Peptidyl-prolyl cis-trans isomerase B (PPIB), Gallus gallus [P24367]

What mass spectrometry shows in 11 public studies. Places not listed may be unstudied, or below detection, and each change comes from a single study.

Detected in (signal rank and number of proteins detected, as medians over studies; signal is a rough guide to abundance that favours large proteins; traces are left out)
* DT40 cells; rank 41 of 6100 (1 study)
* chondrogenic micromass culture; rank 78 of 5900 (1 study)
* liver; rank 130 of 3300 (2 studies, 130 to 140)
* midbrain; rank 280 of 5800 (1 study)
* brain; rank 310 of 6300 (1 study)
* skeletal muscle; rank 250 of 1000 (1 study)
* bursa of Fabricius (Gallus gallus with Reticuloendotheliosis virus); rank 1000 of 5600 (1 study)
* upper beak epithelium; rank 620 of 1500 (1 study)
* egg tooth; rank 790 of 1400 (1 study)

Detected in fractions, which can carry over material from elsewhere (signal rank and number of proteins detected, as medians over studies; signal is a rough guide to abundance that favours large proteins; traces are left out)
* pectoralis major muscle, sarcoplasmic reticulum; rank 300 of 1700 (1 study)
* DT40 cells, chromatin; rank 1200 of 5700 (1 study)

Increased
* chondrogenic micromass cultures from chicken embryonic limb bud chondroprogenitor cells | day 15 vs day 1 of chondrogenic culture | 2.8-fold (n=3)
* chondrogenic micromass cultures from chicken embryonic limb bud chondroprogenitor cells | day 6 vs day 1 of chondrogenic culture | 2.6-fold (n=3)

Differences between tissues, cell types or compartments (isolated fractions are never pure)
* Gallus gallus embryo cells | migrasomes (collagen) vs cell body | 2.8-fold higher (n=3)
* Gallus gallus embryo cells | migrasomes (trypsin) vs cell body | 3.1-fold higher (n=2)